Title: Mus musculus Gamma-enolase (Eno2) [P17183]

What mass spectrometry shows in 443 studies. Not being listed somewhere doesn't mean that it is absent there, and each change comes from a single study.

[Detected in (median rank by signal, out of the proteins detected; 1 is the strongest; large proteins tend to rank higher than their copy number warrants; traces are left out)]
- brain interstitial fluid	rank 5 of 510 (1 study)
- midbrain	rank 17 of 5100 (1 study)
- corpus callosum	rank 28 of 5100 (2 studies, 23 to 34)
- olfactory bulb	rank 26 of 3600 (3 studies, 26 to 110)
- striatum	rank 30 of 4700 (11 studies, middle half 20 to 46)
- ventral mesencephalon	rank 18 of 1500 (1 study)
- nucleus accumbens	rank 20 of 1700 (4 studies, 15 to 72)
- spinal cord	rank 28 of 3300 (6 studies, 19 to 89)
- motor cortex	rank 24 of 2100 (1 study)
- caudate putamen	rank 21 of 1500 (1 study)
- prefrontal cortex	rank 42 of 5600 (4 studies, 32 to 120)
- cone photoreceptors	rank 19 of 1100 (1 study)
- medial forebrain bundle	rank 22 of 1500 (1 study)
- thalamus	rank 54 of 5200 (2 studies, 22 to 86)
- Purkinje cells	rank 40 of 2600 (1 study)
- cerebellum	rank 48 of 3500 (12 studies, middle half 44 to 77)
- hippocampus	rank 52 of 4100 (49 studies, middle half 36 to 99)
- cerebral cortex	rank 57 of 4500 (15 studies, middle half 44 to 110)
- brain	rank 56 of 4400 (48 studies, middle half 34 to 120)
- hypothalamus	rank 55 of 3900 (9 studies, middle half 29 to 83)
- frontal cortex	rank 58 of 4200 (3 studies, 36 to 89)
- cytotoxic T cells	rank 79 of 6800 (3 studies, 53 to 1100)
- hippocampal graft (Homo sapiens with Mus musculus)	rank 87 of 7600 (1 study)
- brainstem	rank 70 of 5000 (2 studies, 45 to 96)
- dentate gyrus	rank 62 of 3800 (2 studies, 33 to 91)
- ventral tegmental area	rank 66 of 3200 (1 study)
- hippocampal CA pyramidal cell layer	rank 74 of 3800 (1 study)
- quadriceps muscle	rank 80 of 4200 (2 studies, 41 to 120)
- neural retina	rank 98 of 6200 (2 studies, 78 to 120)
- dentate gyrus granule cell layer	rank 83 of 3700 (1 study)
- cultured hippocampal neurons	rank 97 of 4400 (1 study)
- cortex	rank 75 of 2500 (5 studies, 33 to 200)
- peripheral nerve	rank 100 of 2900 (1 study)
- medial prefrontal cortex	rank 100 of 2400 (1 study)
- retina	rank 120 of 3000 (16 studies, middle half 76 to 200)
- mixed forebrain culture	rank 130 of 3300 (1 study)
- dorsal root ganglion	rank 230 of 7900 (3 studies, 230 to 760)
- sciatic nerve	rank 200 of 5500 (6 studies, 65 to 340)
- forebrain	rank 190 of 4700 (2 studies, 21 to 370)
- circle of Willis	rank 190 of 4000 (1 study)
- hippocampal slice culture	rank 130 of 1800 (1 study)
- astrocytes	rank 270 of 6800 (2 studies, 74 to 460)
- forebrain excitatory neurons	rank 250 of 4700 (1 study)
- gastrocnemius muscle	rank 210 of 3100 (6 studies, 42 to 370)
- suprachiasmatic nucleus	rank 150 of 1500 (1 study)
- thoracic aorta	rank 360 of 7900 (1 study)
- rod photoreceptors	rank 140 of 1100 (1 study)
- tibialis anterior muscle	rank 230 of 2300 (2 studies, 170 to 290)
- cerebral microvessels	rank 240 of 2300 (1 study)
- cochlea	rank 190 of 1300 (1 study)
- skeletal muscle	rank 300 of 2800 (15 studies, middle half 170 to 1300)
- cortico-hippocampal neurons	rank 370 of 3800 (1 study)
- somatosensory cortex	rank 97 of 250 (1 study)
- primary neurons	rank 440 of 5000 (2 studies, 290 to 590)
- rectus femoris muscle	rank 350 of 2700 (1 study)
- tendon	rank 330 of 2300 (1 study)
- forearm bone	rank 580 of 6400 (1 study)
- Th17 cells	rank 410 of 3100 (1 study)
- cortical neurons (Mus musculus with West Nile virus)	rank 540 of 4800 (1 study)
- pluripotent stem cells	rank 650 of 7000 (1 study)
- pancreatic islets	rank 640 of 5700 (6 studies, 320 to 1200)
- cerebrospinal fluid	rank 250 of 900 (8 studies, middle half 180 to 280)
- femur	rank 680 of 6200 (1 study)
- pelvis	rank 670 of 6100 (1 study)
- CT26 cells	rank 400 of 2100 (1 study)
- hippocampal neurons	rank 750 of 7300 (2 studies, 480 to 1000)
- extensor digitorum longus muscle	rank 360 of 1600 (1 study)
- muscle	rank 580 of 3500 (1 study)
- brown adipose tissue	rank 660 of 4300 (6 studies, 93 to 5200)
- cortical cultures	rank 670 of 4200 (1 study)
- bone marrow inflammatory monocytes	rank 930 of 6700 (1 study)
- cortical cultures (Mus musculus with Human alphaherpesvirus 1)	rank 760 of 4100 (1 study)
- soleus muscle	rank 720 of 2700 (7 studies, 230 to 1100)
- cancer-associated fibroblasts	rank 1000 of 5500 (1 study)
- subcutaneous white adipose tissue	rank 1100 of 5900 (2 studies, 180 to 2000)
- cardiomyocytes	rank 1100 of 5500 (3 studies, 500 to 1200)
- Th2 cells	rank 1300 of 7100 (1 study)
- GT1-7 cells	rank 930 of 3700 (1 study)
- C2C12 cells	rank 1300 of 7200 (1 study)
- flexor digitorum brevis muscle	rank 650 of 1700 (1 study)
- T cells	rank 1100 of 4500 (2 studies, 210 to 2000)
- colon	rank 1300 of 6100 (6 studies, 140 to 2300)
- heart	rank 1100 of 3700 (20 studies, middle half 520 to 1300)
- large intestine	rank 1500 of 7300 (1 study)
- cortical neurons	rank 1300 of 5200 (8 studies, middle half 460 to 2100)
- nucleus pulposus	rank 1200 of 4300 (1 study)
- skeletal muscle fibers	rank 760 of 1700 (2 studies, 540 to 970)
- heart left ventricle	rank 1300 of 4600 (4 studies, 430 to 3400)
- cultured microglia	rank 1700 of 7000 (1 study)
- calvarial osteoblasts	rank 1400 of 4800 (1 study)
- monocytic MDSCs	rank 880 of 1900 (1 study)
- lens fiber cells	rank 980 of 2300 (1 study)
- tenocytes	rank 1600 of 6200 (1 study)
- pancreatic beta cells	rank 1100 of 2700 (2 studies, 210 to 2000)
- neuroblastoma tumor	rank 2000 of 8200 (2 studies, 1100 to 2900)
- reticulocytes	rank 1000 of 2000 (1 study)
- cortical GFP-negative cells	rank 1500 of 3900 (2 studies, 210 to 2700)
- colon (Mus musculus with Citrobacter rodentium)	rank 1600 of 4700 (1 study)
- NSC-34 cells	rank 1900 of 6300 (1 study)
- microglia	rank 1900 of 6100 (8 studies, middle half 1300 to 2500)
- brain endothelial cells	rank 1700 of 4900 (4 studies, 1100 to 2700)
- left atrium	rank 1800 of 5300 (2 studies, 1600 to 2000)
- right ventricle	rank 1800 of 4900 (3 studies, 780 to 2500)
- RAW264.7 cells	rank 1600 of 3700 (2 studies, 210 to 2900)
- aorta	rank 1600 of 4000 (2 studies, 880 to 2400)
- right atrium	rank 1900 of 5500 (2 studies, 1400 to 2500)
- blood plasma	rank 1100 of 1600 (2 studies, 520 to 1600)
- inhibitory forebrain neurons	rank 1700 of 3800 (1 study)
- natural killer cells	rank 1900 of 4600 (1 study)
- left ventricle	rank 2000 of 4800 (3 studies, 860 to 3100)
- peritoneal mast cells	rank 2000 of 4700 (1 study)
- lung tumor	rank 2000 of 4400 (1 study)
- Neuro-2a cells	rank 2500 of 6900 (3 studies, 1700 to 3600)
- intestine	rank 2300 of 5300 (2 studies, 1700 to 2900)
- NIH-3T3 cells	rank 2400 of 5700 (3 studies, 210 to 4300)
- stomach	rank 2800 of 7400 (2 studies, 2100 to 3500)
- pancreas	rank 2700 of 7000 (3 studies, 1100 to 4700)
- embryonic fibroblasts	rank 2700 of 6600 (8 studies, middle half 540 to 3800)
- jejunum	rank 3000 of 7600 (2 studies, 1100 to 4900)
- paw skin	rank 2900 of 6900 (2 studies, 1200 to 4500)
- CD8+ T cells	rank 2900 of 6900 (5 studies, 850 to 3500)
- lens	rank 2000 of 3100 (2 studies, 1800 to 2100)
- back skin	rank 2200 of 3600 (1 study)
- BV-2 cells	rank 2900 of 6200 (3 studies, 34 to 4400)
- primary myoblasts	rank 2900 of 6000 (1 study)
- subcutaneous adipose tissue	rank 3000 of 6200 (2 studies, 190 to 5800)
- N9 microglia	rank 3000 of 6300 (1 study)
- ovary	rank 3500 of 7900 (1 study)
- MIN6 cells	rank 3000 of 5600 (2 studies, 1300 to 4800)
- spinal cord macrophages	rank 3800 of 8400 (1 study)
- cecum	rank 2800 of 4200 (1 study)
- lung adenocarcinoma cells	rank 3300 of 5500 (1 study)
- B16 cells	rank 3400 of 5600 (1 study)
- cortical astrocytes	rank 3700 of 6500 (1 study)
- lung fibroblasts	rank 3800 of 7100 (1 study)
- embryonic cerebral cortex	rank 3600 of 6200 (2 studies, 2400 to 4800)
- mast cells	rank 3700 of 6600 (1 study)
- fibroblasts	rank 4300 of 7900 (1 study)
- lung	rank 4000 of 6600 (5 studies, 990 to 4800)
- small cell lung cancer cells	rank 3800 of 5700 (1 study)
- podocytes	rank 4400 of 7400 (1 study)
- CGR8 cells	rank 4000 of 6000 (1 study)
- small intestine	rank 4100 of 6000 (2 studies, 3500 to 4600)
- B16-F10 cells	rank 4700 of 7400 (1 study)
- posterior presomitic mesoderm	rank 5000 of 7800 (1 study)
- somites	rank 5300 of 7800 (1 study)
- mammary xenograft tumor (Homo sapiens with Mus musculus)	rank 5700 of 8300 (1 study)

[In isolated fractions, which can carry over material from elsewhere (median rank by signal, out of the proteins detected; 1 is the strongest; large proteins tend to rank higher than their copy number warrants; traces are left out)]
- hippocampus, cytosol	rank 32 of 7800 (1 study)
- cerebral cortex, cytosol	rank 39 of 8200 (1 study)
- hippocampus, soluble fraction	rank 19 of 1500 (1 study)
- striatum, extracellular vesicles	rank 29 of 790 (1 study)
- cerebellum, synaptic membranes	rank 70 of 3000 (1 study)
- brain, synaptoneurosomes	rank 89 of 4300 (1 study)
- brain, synaptic vesicles	rank 77 of 3100 (1 study)
- brain, mitochondria	rank 71 of 2400 (3 studies, 59 to 140)
- gastrocnemius muscle, soluble fraction	rank 99 of 4300 (1 study)
- cerebral cortex, synaptoneurosomes	rank 120 of 5500 (2 studies, 53 to 180)
- inferior colliculus, synaptosome-enriched P2 fraction	rank 110 of 4700 (1 study)
- brain, peptide fraction (molecular weight cut-off filtrate)	rank 41 of 630 (1 study)
- brain, synaptosomes	rank 72 of 1800 (1 study)
- synaptosomes	rank 82 of 2300 (2 studies, 67 to 97)
- brain, extracellular vesicles	rank 70 of 1700 (4 studies, 32 to 200)
- hippocampus, synaptosomes	rank 110 of 3900 (6 studies, 48 to 240)
- hippocampus, FACS-sorted mossy fiber synaptosomes	rank 95 of 2400 (1 study)
- hippocampus, P2 membrane fraction	rank 110 of 2900 (1 study)
- cortical neuron neurites, neurites	rank 140 of 4500 (1 study)
- retina photoreceptor segments, photoreceptor segments	rank 110 of 3000 (1 study)
- cerebral cortex, synaptosomes	rank 170 of 6400 (2 studies, 82 to 250)
- retina outer nuclear layer, outer nuclear layer	rank 130 of 3200 (1 study)
- hippocampus, synaptic membranes	rank 120 of 2900 (1 study)
- spinal cord, insoluble fraction	rank 160 of 3800 (1 study)
- cortical neuron soma, soma	rank 200 of 5800 (1 study)
- striatum, synaptosomes	rank 170 of 4300 (2 studies, 170 to 180)
- prefrontal cortex, synaptic membranes	rank 150 of 3100 (1 study)
- striatum synaptosomes, synaptosomes	rank 140 of 2500 (1 study)
- brain and spinal cord, myelin	rank 190 of 4400 (1 study)
- hippocampus, plaque penumbra 2	rank 63 of 440 (1 study)
- brain, amyloid plaques	rank 76 of 610 (1 study)
- skeletal muscle, soluble fraction	rank 170 of 3100 (1 study)
- striatum, synaptic mitochondria	rank 110 of 1000 (1 study)
- skeletal muscle, insoluble fraction	rank 150 of 1800 (1 study)
- hippocampus, plaque penumbra 1	rank 70 of 360 (1 study)
- retina, membranes	rank 210 of 2600 (2 studies, 180 to 240)
- cerebral cortex, synaptic fraction	rank 170 of 1700 (1 study)
- cortical neurons, axons	rank 140 of 1100 (1 study)
- kidney, extracted fraction	rank 210 of 2300 (1 study)
- brain, membranes	rank 300 of 3700 (4 studies, 32 to 440)
- striatum, crude synaptosomes	rank 160 of 830 (1 study)
- striatum, synaptic membranes	rank 290 of 2700 (2 studies, 160 to 420)
- cerebellar neurons, axons	rank 190 of 1100 (1 study)
- cultured cancer cell lines, extracellular vesicles	rank 220 of 1400 (1 study)
- cortical cultures, culture medium	rank 330 of 2500 (1 study)
- forebrain, integral membranes	rank 310 of 1900 (1 study)
- frontal cortex, synaptosomes	rank 400 of 3000 (1 study)
- brain microvessels, microvascular fragments	rank 700 of 9100 (1 study)
- MIN6 cells, culture medium	rank 240 of 1100 (1 study)
- sciatic nerve, myelin	rank 240 of 1000 (1 study)
- brain, myelin	rank 270 of 1300 (2 studies, 130 to 420)
- brain, nucleus	rank 430 of 3100 (1 study)
- cortical cultures, culture medium (Mus musculus with Human alphaherpesvirus 1)	rank 430 of 2600 (1 study)
- cancer-associated fibroblasts, culture medium	rank 600 of 3400 (1 study)
- bone marrow, membranes	rank 1200 of 8500 (1 study)
- bone marrow, cytoplasm	rank 1400 of 7300 (1 study)
- C2C12 cells, cytoplasm	rank 1400 of 6900 (1 study)

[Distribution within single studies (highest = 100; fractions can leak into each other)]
- cerebellum 100, telencephalon 90, heart 43, lung 38, down to spleen 26
- brain 100, liver 6, kidney 5
- cultured microglia 100, microglia 58, BV-2 cells 13
- brain 100, liver 8, kidney 8
- brain 100, large intestine 3, subcutaneous white adipose tissue 2, skeletal muscle 2, down to lung 1
- dorsal spinal cord 100, sciatic nerve 37, dorsal root ganglion 26, paw skin 5
- cone photoreceptors 100, rod photoreceptors 35, retina 7

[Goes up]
- mTOR inhibitor (2 days) vs normal E4.5 [single pre-implantation mouse embryos]: 2.3x (n=5)
- FOXO inhibitor vs none, both under mTOR inhibitor for 5 days [single pre-implantation mouse embryos]: 2.1x (n=4)
- 4 weeks vs 1 week of age [brain of C57BL/6J mice]: 5.3x (n=9)
- A30P alpha-synuclein transgenic vs wild type, at 18 months of age [cerebrospinal fluid of mice]: 7.9x (n=6)
- 18 months vs 3 months of age, A30P transgenic [cerebrospinal fluid of mice]: 15x (n=6)
- Elp3 knockout vs control, both with 50 nM rapamycin [mouse EPP2 pancreatic cancer cells with doxycycline-induced Cas9]: 3x (n=5)
- 50 nM rapamycin (40 h) vs DMSO in Elp3 knockout cells [mouse EPP2 pancreatic cancer cells with doxycycline-induced Cas9]: 2.8x (n=5)
- K6W-Ub transgenic vs wild type, at postnatal day 1 [whole lenses of postnatal day 1 C57BL/6J mice]: 1.5x (n=3)
- postnatal day 30 vs postnatal day 1, wild type [whole lenses of postnatal day 30 C57BL/6J mice vs whole lenses of postnatal day 1 C57BL/6J mice]: 1.7x (n=3)
- 450 mOsm/l medium vs 350 mOsm/l control, both at 37 °C [quiescent primary lung fibroblasts from mice, grown to confluence in culture]: 1.3x (n=2)
- obese-mouse adipocyte EVs (ultracentrifugation) vs vehicle [SILAC heavy-labelled mouse MIN6 insulinoma cells]: 1.5x (n=4)
- E15.5 vs E14 [neocortex lysate of CD-1 mice]: 2.6x (n=3)
- P0 vs E17 [neocortex lysate of CD-1 mice]: 2.9x (n=3)
- beta-cell Vps41 knockout vs floxed control [pancreatic islets of female mice]: 2.3x (n=3)
- beta-cell Atg7 knockout vs littermate control [islets of Langerhans from young adult mice]: 1.7x (n=3)
- overfeeding-induced obesity vs ad libitum obesity [conditioned medium from ex vivo cultured perigonadal adipose tissue of adult male C57BL/6J mice]: 1.6x (n=5)
- 14-week-old vs 4-week-old females [sciatic nerve of C57BL/6J mice]: 2x (n=3)
- old vs young [back skin of mice]: 1.5x (n=4)
- zileuton vs vehicle gel, both with imiquimod [back skin of adult mice]: 1.6x (n=6)
- cligosiban vs vehicle gel, both with imiquimod [back skin of adult mice]: 1.5x (n=6)

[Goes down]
- Myc knockout vs control [splenic follicular B cells from mice, sorted and activated in culture with anti-IgM and IL-4 for 24 h]: 2.4x (n=3)
- Fa2h knockout vs wild type, at 13 months of age [myelin purified from brains of mice]: 1.7x (n=3)
- CD3/CD28 activation for 24 h vs non-stimulated, empty vector [primary CD4+ T cells from mice transduced with an empty vector]: 1.6x (n=4)
- CD3/CD28 activation for 48 h vs non-stimulated, empty vector [primary CD4+ T cells from mice transduced with an empty vector]: 2.3x (n=4)
- neonatal vs normal-hearing adult [cochleae of male BALB/c mice vs cochleae of adult male BALB/c mice]: 6.8x (n=3)
- epiblast-like cells (48 h differentiation) vs naive embryonic stem cells, both wild type [epiblast-like cells differentiated for 48 h from mouse J1 embryonic stem cells vs naive mouse J1 embryonic stem cells cultured in 2i/LIF]: 1.8x (n=3)
- heterozygous Chchd10 mutant knock-in vs wild type [heart tissue of mice]: 1.4x (n=4)
- Barth syndrome model vs wild type, both given solvent [heart tissue of mice]: 7.5x (n=3)
- 18 months vs 3 months old, wild type [hippocampus of mice]: 2x (n=4)
- wild-type Citrobacter rodentium infection vs uninfected [intestinal epithelial cells isolated from the colon of mice]: 2x (n=2)
- Apc/Smad4 intestinal cancer cachexia vs wild-type littermates, males [liver of C57BL/6N-background mice]: 1.6x (n=2)
- monocytic MDSC vs TAM [purified monocytic myeloid-derived suppressor cells differentiated ex vivo from bone marrow of C57BL/6 mice vs ex vivo differentiated bone marrow-derived myeloid cells of C57BL/6 mice cultured in B16F0-MCSF conditioned medium]: 2.7x (n=3)
- Oat knockout vs heterozygous [retina of Oat mutant mouse line]: 1.7x (n=4)
- Pkp2 conditional knockout vs control [right ventricle of mice]: 1.6x (n=5)
- R6/2 vs non-carrier, both with astrocyte-targeted ZFP [striatum of mice]: 2x (n=3)

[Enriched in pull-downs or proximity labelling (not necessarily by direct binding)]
- Nex-TurboID vs wild type without TurboID [streptavidin pull-downs of biotinylated proteins from brain of adult mice]: 2.5x (n=3)
- neurofascin-155-TurboID proximity labelling vs no-TurboID control [streptavidin pull-downs from sternocleidomastoid muscle of biotin-injected mice]: quantified only in Nfasc-TurboID (n=2)

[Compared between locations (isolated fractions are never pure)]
- MDVs vs parental mitochondria, PINK1 wild-type [Mus musculus brain]: 3.5x lower (n=3)
- MDVs vs parental mitochondria, PINK1 knockout [Mus musculus brain]: 2.7x lower (n=3)
- pericentric heterochromatin vs whole nuclei, brain [Mus musculus brain]: 11x lower (n=3)
- brain capillary fraction vs whole brain lysate [Mus musculus]: 11x lower (n=4)
- isolated brain endothelial cells vs full brain tissue [Mus musculus]: 32x lower (n=4)
- GFP-positive interneurons vs GFP-negative cells, both from sham mice [Mus musculus]: 1.7x higher (n=6)
- GFP-positive interneurons vs GFP-negative cells, both sham [Mus musculus]: 1.5x higher (n=6)
- dorsal spinal cord vs dorsal root ganglia [Mus musculus]: 3.5x higher (n=6)
- kidney vs brain [Mus musculus]: 20x lower (n=2)
- kidney vs brain [Mus musculus]: 14x lower (n=2)
- liver vs brain [Mus musculus]: 16x lower (n=2)
- liver vs brain [Mus musculus]: 13x lower (n=2)
- sorted mast cells vs total peritoneal exudate cells [Mus musculus]: 8.1x higher (n=6)
- right atrium vs right ventricle [heart tissue of mice]: 1.7x higher (n=3)